**LOC100814031 (Peroxisomal and mitochondrial division factor 2), Glycine max**

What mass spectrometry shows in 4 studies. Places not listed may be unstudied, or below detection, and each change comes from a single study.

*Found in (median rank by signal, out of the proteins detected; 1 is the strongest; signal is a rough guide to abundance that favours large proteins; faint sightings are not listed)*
* root | #1200 of 5500 (1 study)
* alternative protein food | #1200 of 4300 (1 study)
* radicle | #1100 of 3100 (1 study)
* seed | #2400 of 3500 (1 study)